uspG Universal stress protein UP12 in Escherichia coli

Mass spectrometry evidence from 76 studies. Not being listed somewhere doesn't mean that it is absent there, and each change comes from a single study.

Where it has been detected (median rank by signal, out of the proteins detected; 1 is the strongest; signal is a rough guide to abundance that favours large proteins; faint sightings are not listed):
  cultured cells (Escherichia coli with Eggerthella lenta); #110 of 1300 (1 study)
  cultured cells (Escherichia coli with Escherichia phage hildybeyeler); #210 of 2400 (1 study)
  biofilm; #270 of 2100 (2 studies, 270 to 280)
  biofilm (Proteus mirabilis with Escherichia coli); #640 of 5300 (1 study)
  cultured cells; #400 of 1700 (58 studies, middle half 240 to 560)
  biofilm (Proteus mirabilis with Escherichia coli with Enterococcus faecalis); #770 of 5700 (1 study)
  adhered cells; #360 of 1000 (1 study)
  cultured cells (Escherichia coli with Piromyces finnis); #530 of 1600 (1 study)
  cultured cells (Escherichia coli with Escherichia virus T7); #1700 of 2700 (1 study)

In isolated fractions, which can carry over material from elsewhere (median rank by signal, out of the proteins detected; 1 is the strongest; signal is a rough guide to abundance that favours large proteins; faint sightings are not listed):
  cultured cells, Tris/Triton X-100-soluble fraction; #150 of 820 (1 study)
  culture medium (Escherichia phage lambda with Escherichia coli); #330 of 1500 (1 study)
  cultured cells, soluble fraction; #400 of 2100 (1 study)
  cultured cells, membranes; #320 of 1300 (1 study)
  cultured cells, inclusion bodies; #310 of 1100 (1 study)
  cultured cells, insoluble fraction; #430 of 1900 (3 studies, 300 to 530)
  cultured cells, soluble high molecular weight fraction; #440 of 1800 (1 study)

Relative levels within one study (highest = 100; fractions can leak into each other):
  fractions of cultured cells: Tris/Triton X-100-soluble fraction 100, Tris-soluble fraction 23, Tris/SDS-soluble fraction 5

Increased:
  L31 deletion vs wild type [Escherichia coli K-12 MG1655 cells]: 1.7× (n=3)
  pta mutant vs wild type [Escherichia coli cells]: 2× (n=3)
  editing-deficient IleRS vs wild-type IleRS, both with clpB deletion and norvaline added [Escherichia coli K-12 cells]: 2.2× (n=4)
  norvaline added vs no addition, editing-deficient IleRS with clpB deletion [Escherichia coli K-12 cells]: 2.1× (n=4)
  human serum vs RPMI medium, 2 h [Escherichia coli clinical strain B36 cells]: 1.5× (n=6)
  human serum vs RPMI medium, 2 h [Escherichia coli clinical strain MS14384 cells]: 1.6× (n=6)
  human serum vs RPMI medium, 2 h [Escherichia coli clinical strain MS14387 cells]: 1.6× (n=6)
  early stationary phase vs exponential phase [Escherichia coli K-12 DH5α cells grown in M9LB medium]: 1.7× (n=3)
  nitroxoline-resistant mutant M1 vs wild type [Escherichia coli ATCC 25922 grown to early stationary phase in Mueller-Hinton broth]: 1.5× (n=4)
  evolved K4Me1 vs K4e parental strain [engineered formatotrophic Escherichia coli K4 strains]: 1.8× (n=3)
  evolved K4Me2 vs K4e parental strain [engineered formatotrophic Escherichia coli K4 strains]: 1.5× (n=3)
  tolC ybjP double deletion vs wild type, exponential phase [Escherichia coli BW25113 cells grown in Mueller Hinton broth, exponential phase]: 1.9× (n=3)
  0.05 mM IPTG vs no IPTG, phaB plasmid [engineered E. coli strain MX203 cultures]: 2.2× (n=3)
  0.5 mM IPTG vs no IPTG, phaB plasmid [engineered E. coli strain MX203 cultures]: 1.5× (n=3)
  EPEC-1 infection (2 h) vs uninfected [human SNU-C5 colorectal cancer cells]: 23× (n=2)
  EPEC-2 infection (2 h) vs uninfected [human SNU-C5 colorectal cancer cells]: 13× (n=2)
  EPEC-1 TirAA infection (2 h) vs uninfected [human SNU-C5 colorectal cancer cells]: 29× (n=2)

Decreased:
  dnaKJ deletion vs wild type [Escherichia coli MG1655 cells grown in LB]: 1.5× (n=2)
  periplasmic hGH production (DsbA signal peptide) vs empty vector [Escherichia coli W3110 Δrha cells carrying a rhamnose-inducible expression vector, grown in LB]: 1.5× (n=3)
  periplasmic hGH production (OmpA signal peptide) vs empty vector [Escherichia coli W3110 Δrha cells carrying a rhamnose-inducible expression vector, grown in LB]: 1.6× (n=3)
  periplasmic hGH production (PhoA signal peptide) vs empty vector [Escherichia coli W3110 Δrha cells carrying a rhamnose-inducible expression vector, grown in LB]: 3.1× (n=3)
  aerobic vs anaerobic growth, wild type [Escherichia coli K-12 MG1655 cells grown in MOPS glucose minimal medium]: 3.9× (n=3)
  90 min outgrowth vs stationary phase (0 min) [Escherichia coli K-12 cells growing in LB]: 31× (n=2)
  sdsR deletion vs wild type [Escherichia coli K-12 MG1655 cells grown in Gutnick minimal medium and nitrogen-starved for 24 h]: 1.8× (n=3)
  hfq deletion vs wild type [Escherichia coli K-12 MG1655 cells grown in Gutnick minimal medium and nitrogen-starved for 24 h]: 1.7× (n=3)
  nitroxoline-resistant mutant M7 vs wild type [Escherichia coli ATCC 25922 grown to early stationary phase in Mueller-Hinton broth]: 1.6× (n=4)
  lon E240K suppressor vs rnpA49 parent, both at 30 C [Escherichia coli K-12 MG1655 cultures]: 1.6× (n=2)
  lon E240K suppressor vs rnpA49 parent, both at 40 C [Escherichia coli K-12 MG1655 cultures]: 1.3× (n=2)
  5x rnpA49 amplification vs rnpA49 parent, both at 30 C [Escherichia coli K-12 MG1655 cultures]: 1.4× (n=2)
  5x rnpA49 amplification vs rnpA49 parent, both at 40 C [Escherichia coli K-12 MG1655 cultures]: 1.6× (n=2)
  tusA deletion vs wild type [Escherichia coli BW25113 cells grown anaerobically in LB with nitrate]: 2.4× (n=3)
  mnmA deletion vs wild type [Escherichia coli BW25113 cells grown anaerobically in LB with nitrate]: 2.6× (n=3)

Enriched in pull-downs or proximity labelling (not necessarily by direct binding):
  His-tagged SecYEG pull-down vs untagged SecYEG control, without cross-linking [TALON pull-downs of membrane extracts from Escherichia coli BL21 cells overexpressing SecYEG]: 6.8× (n=4)
  Resc4 pull-down vs column without bait [soluble lysate of Escherichia coli on Ni-NTA columns]: quantified only in Resc4 bait (n=2)
  DXPS-ABP 1 adduct pull-down vs biotin control [pull-downs from Escherichia coli MG1655 lysate with immobilized DXPS-ABP 1 adducts]: 4.4× (n=3, technical repeats)

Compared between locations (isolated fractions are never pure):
  Tris/Triton X-100-soluble fraction vs Tris-soluble fraction [Escherichia coli K-12 MG1655 cells grown in LB to early stationary phase]: 6.4× higher (n=3)
  Tris/SDS-soluble fraction vs Tris-soluble fraction [Escherichia coli K-12 MG1655 cells grown in LB to early stationary phase]: 3.2× lower (n=3)